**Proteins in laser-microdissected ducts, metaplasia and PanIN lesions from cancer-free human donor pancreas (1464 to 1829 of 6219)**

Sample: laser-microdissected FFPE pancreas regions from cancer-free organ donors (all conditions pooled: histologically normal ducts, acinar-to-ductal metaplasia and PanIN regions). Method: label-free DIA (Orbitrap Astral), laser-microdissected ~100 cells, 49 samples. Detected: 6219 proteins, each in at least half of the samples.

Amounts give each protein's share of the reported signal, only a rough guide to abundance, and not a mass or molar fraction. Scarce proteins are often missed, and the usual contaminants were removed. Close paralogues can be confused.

RIDA: 100 ppm; FKBP5: 100 ppm; NNMT: 100 ppm, seen in 40 of 49; APCS: 100 ppm; NAPG: 100 ppm; ELOB: 100 ppm; SUCLA2: 100 ppm; SLC35B2: 100 ppm; CYP2S1: 100 ppm, seen in 43 of 49; TSPAN15: 100 ppm; NASP: 100 ppm; ATP2A3: 100 ppm; SLC39A11: 100 ppm; SELENOH: 100 ppm; RBM42: 100 ppm.
CD9: 99 ppm; GSPT1: 99 ppm; CORO1C: 99 ppm; HTRA2: 99 ppm; PRPF40A: 99 ppm; INF2: 99 ppm; BDH1: 99 ppm; LSM7: 99 ppm; DR1: 99 ppm; SMU1: 99 ppm; UBA2: 99 ppm; NUP210: 99 ppm; GMFB: 99 ppm; STING1: 99 ppm, seen in 43 of 49; GIPC2: 99 ppm.
PALM3: 98 ppm; STOM: 98 ppm; PDCD5: 98 ppm; LSR: 98 ppm; GCC1: 98 ppm; PLPBP: 98 ppm; ARHGDIB: 98 ppm; VPS29: 98 ppm; IGHG2: 98 ppm, seen in 48 of 49; CAD: 98 ppm; XPO7: 97 ppm; ILKAP: 97 ppm, seen in 47 of 49; RBM17: 97 ppm; FMO5: 97 ppm; HPX: 97 ppm.
CHMP4C: 97 ppm; NDUFB2: 97 ppm; NMT1: 97 ppm; ABCD3: 97 ppm; FARSA: 96 ppm; BAG6: 96 ppm; SLC27A1: 96 ppm; PLD1: 96 ppm; RAB35: 96 ppm; MAP1S: 96 ppm; ENDOD1: 96 ppm; PQBP1: 96 ppm; AHSA1: 96 ppm; DDX46: 95 ppm; TECR: 95 ppm.
EIF3G: 95 ppm; BTF3: 95 ppm; PLG: 95 ppm, seen in 28 of 49; AFDN: 95 ppm; TMSB4X: 95 ppm; PTGR3: 95 ppm; PPP1R10: 95 ppm; COX7C: 95 ppm; FKBP1A: 95 ppm; EPHX2: 95 ppm; APOA1: 94 ppm; DTYMK: 94 ppm; S100A16: 94 ppm; TP53RK: 94 ppm; CAMK2D: 94 ppm.
XPNPEP1: 94 ppm; RDH13: 94 ppm; MTA2: 94 ppm; OXSR1: 94 ppm; YKT6: 94 ppm; MTREX: 94 ppm; SERPINC1: 94 ppm; CHMP1B: 94 ppm; UBA5: 94 ppm; OGN: 94 ppm, seen in 48 of 49; MYH10: 94 ppm; NTPCR: 94 ppm; ARL8A: 94 ppm; CACYBP: 93 ppm, seen in 48 of 49; SNRPE: 93 ppm.
PCYT2: 93 ppm; ESRP1: 93 ppm; PMVK: 93 ppm; DCTPP1: 93 ppm, seen in 48 of 49; SSR3: 93 ppm; HSD11B2: 93 ppm, seen in 46 of 49; STXBP3: 93 ppm; MGST2: 93 ppm; ACSS1: 93 ppm; NIPSNAP3A: 93 ppm; NDUFS5: 93 ppm; PLEKHA7: 93 ppm; ADSS2: 93 ppm; GALK1: 93 ppm; ILVBL: 93 ppm.
FAF2: 92 ppm; NDUFB3: 92 ppm; BCKDHA: 92 ppm; WBP11: 92 ppm; BRI3BP: 92 ppm; BCL2L15: 92 ppm, seen in 48 of 49; PAK2: 92 ppm; TANGO2: 92 ppm; GOLGB1: 91 ppm; RRAS: 91 ppm; LUC7L3: 91 ppm; COPZ1: 91 ppm; RPS17: 91 ppm; GMPR2: 91 ppm; CSRP1: 91 ppm.
SCRN1: 91 ppm, seen in 47 of 49; GLG1: 91 ppm; CHID1: 91 ppm; PTPN11: 91 ppm; CPSF1: 91 ppm; STK39: 91 ppm, seen in 47 of 49; MPRIP: 91 ppm; SEC16A: 91 ppm; PGM2L1: 91 ppm; AHNAK2: 90 ppm, seen in 45 of 49; MCTS1: 90 ppm; RBM4: 90 ppm; STAU1: 90 ppm; HPRT1: 90 ppm; ATP6V1E1: 90 ppm.
UACA: 90 ppm; TAPBP: 90 ppm; PRELP: 90 ppm, seen in 47 of 49; SNX3: 90 ppm; WDR81: 90 ppm; TCOF1: 90 ppm; FRAS1: 90 ppm, seen in 38 of 49; RER1: 90 ppm; MYO5C: 90 ppm; FHL2: 89 ppm, seen in 46 of 49; RAB18: 89 ppm; AAMDC: 89 ppm; SLC3A2: 89 ppm; APPL2: 89 ppm; EIF1B/EIF1: 89 ppm.
TCEA3: 89 ppm; SEC23A: 89 ppm; CXADR: 89 ppm; COPS4: 89 ppm; FBLN1: 89 ppm, seen in 46 of 49; PPID: 89 ppm; MRPL12: 89 ppm; TMCO1: 89 ppm; SRSF5: 89 ppm; SNX27: 89 ppm; NUP160: 89 ppm; SMARCC2: 88 ppm; PGAM1: 88 ppm; USP39: 88 ppm; ATP6V0A1: 88 ppm.
REEP6: 88 ppm; RTN3: 88 ppm; ITGA2: 88 ppm; HTATSF1: 88 ppm; UBE2K: 88 ppm; GORASP2: 88 ppm; OAT: 88 ppm; ANP32E: 88 ppm; CTSZ: 88 ppm; TESC: 88 ppm, seen in 47 of 49; ZC3HAV1: 88 ppm; SEPHS1: 88 ppm; STAT3: 88 ppm; BLVRA: 88 ppm; CHP1: 88 ppm.
MUCL1: 87 ppm, seen in 48 of 49; RECQL: 87 ppm; MSL1: 87 ppm, seen in 46 of 49; ABCC12: 87 ppm, seen in 34 of 49; RANBP2: 87 ppm; SRPRA: 87 ppm; PRP4K: 87 ppm; SURF4: 87 ppm; TRIM25: 87 ppm; NUDT16: 87 ppm; RAD50: 87 ppm; SNX5: 87 ppm; MRPS28: 87 ppm; NT5C: 87 ppm, seen in 47 of 49; NUDT5: 87 ppm.
CYTH2: 87 ppm; PRPSAP2: 87 ppm; SGSM3: 87 ppm; PIN1: 86 ppm; MIA2: 86 ppm; RBM20: 86 ppm; TIMM9: 86 ppm; SH3GLB1: 86 ppm; ANK3: 86 ppm; TUBG1: 86 ppm; NDUFB9: 86 ppm; UBE2L3: 86 ppm; AGL: 86 ppm; MMUT: 86 ppm; SPRYD4: 85 ppm.
TSG101: 85 ppm; CCDC124: 85 ppm; TRAM1: 85 ppm; CIP2A: 85 ppm, seen in 39 of 49; SF3A2: 85 ppm; CHERP: 85 ppm; AIMP1: 85 ppm; NID1: 85 ppm, seen in 46 of 49; LCP1: 85 ppm; F11R: 85 ppm; SP100: 85 ppm; ARL3: 85 ppm; GLYR1: 85 ppm; TBC1D15: 85 ppm; RSU1: 85 ppm.
TRIR: 85 ppm; AGO1: 85 ppm; ATP6AP1: 84 ppm; FAM3C: 84 ppm; NHSL3: 84 ppm; DIAPH1: 84 ppm; CHMP5: 84 ppm; MRPL19: 84 ppm; POLR2E: 84 ppm; AQR: 84 ppm; IRF2BP2: 84 ppm; PPP2R2A: 84 ppm; FGB: 84 ppm, seen in 48 of 49; LARS1: 84 ppm; LXN: 84 ppm, seen in 48 of 49.
CD47: 84 ppm; MYO18A: 84 ppm; WIPF2: 84 ppm; IDH3G: 83 ppm; PAK1: 83 ppm; ABCF1: 83 ppm; DUSP23: 83 ppm; ENO2: 83 ppm; TYMP: 83 ppm; GLRX: 83 ppm; NFIC: 83 ppm; CHMP2B: 83 ppm; THY1: 83 ppm; GSDMD: 83 ppm, seen in 48 of 49; FAHD2A: 83 ppm.
GNL1: 83 ppm; WDR13: 83 ppm; LAMTOR1: 83 ppm; DHRS4: 83 ppm; ZNF326: 83 ppm; BACC1: 83 ppm; HP: 83 ppm, seen in 45 of 49; RAE1: 82 ppm; CSTF3: 82 ppm; ARHGEF16: 82 ppm; NUCB2: 82 ppm; PLSCR3: 82 ppm; AP1M1: 82 ppm; ADPRS: 82 ppm; RPL39/RPL39P5: 82 ppm.
SCFD1: 82 ppm; FAM107B: 82 ppm; PSMD4: 82 ppm; LRP1: 82 ppm; UMPS: 82 ppm; DDX6: 82 ppm; BRIX1: 82 ppm; GRPEL1: 82 ppm; EIF3J: 82 ppm; TMX4: 82 ppm; SH3GL1: 81 ppm; IAH1: 81 ppm; PSPH: 81 ppm, seen in 48 of 49; TJP3: 81 ppm; CALD1: 81 ppm, seen in 46 of 49.
AP3B1: 81 ppm; NADK2: 81 ppm; AIMP2: 81 ppm; PYM1: 81 ppm; MTPN: 81 ppm; MRE11: 81 ppm; RNPS1: 81 ppm; NPEPL1: 81 ppm; SEPTIN8: 81 ppm; NUP107: 81 ppm; EHD1: 81 ppm; PNLIPRP2: 81 ppm, seen in 41 of 49; SYNJ2BP: 81 ppm; RPS27L: 81 ppm, seen in 47 of 49; STK24: 81 ppm.
PFDN6: 81 ppm; ALDH18A1: 80 ppm; HEBP2: 80 ppm; PABPC4: 80 ppm; TPD52L1: 80 ppm, seen in 47 of 49; RAD21: 80 ppm; PRKAB1: 80 ppm; AKAP9: 80 ppm; TOR4A: 80 ppm, seen in 48 of 49; ALOX5AP: 80 ppm, seen in 42 of 49; DSC2: 80 ppm; TOMM34: 80 ppm; DPM1: 80 ppm; ATP8B1: 80 ppm; EIF2B5: 80 ppm, seen in 48 of 49.
CYP51A1: 80 ppm, seen in 48 of 49; NECTIN2: 80 ppm; CUL4B: 80 ppm; GHDC: 80 ppm; DPYSL4: 80 ppm, seen in 44 of 49; COPS6: 80 ppm; GART: 80 ppm; RPA2: 80 ppm; AZGP1: 80 ppm; HDHD2: 79 ppm, seen in 48 of 49; SH3GLB2: 79 ppm; MYCBP: 79 ppm; CAPRIN1: 79 ppm; RAB33B: 79 ppm, seen in 44 of 49; SKIC2: 79 ppm.
DNAJC11: 79 ppm; MBOAT7: 79 ppm; ACY1: 79 ppm; COA3: 79 ppm; PRPF31: 79 ppm; PSMD9: 79 ppm; RHOG: 79 ppm; EPCAM: 79 ppm; DNAJB11: 79 ppm; MISP: 79 ppm, seen in 48 of 49; NDUFA10: 79 ppm; PRPF6: 79 ppm; PALS2: 79 ppm, seen in 48 of 49; PTMA: 79 ppm; YARS1: 79 ppm.
PFAS: 79 ppm; COPS3: 79 ppm; GGT1: 79 ppm, seen in 41 of 49; LAMTOR4: 79 ppm, seen in 48 of 49; NAXD: 78 ppm; SRRM1: 78 ppm; PDIA5: 78 ppm; UCHL3: 78 ppm; ALDH4A1: 78 ppm; STUB1: 78 ppm; TMEM11: 78 ppm; YTHDC1: 78 ppm; YLPM1: 78 ppm; SNX9: 78 ppm; PKP4: 78 ppm.
CSK: 78 ppm; PFN2: 78 ppm, seen in 48 of 49; BCKDHB: 77 ppm; COG3: 77 ppm; NAT10: 77 ppm; RREB1: 77 ppm.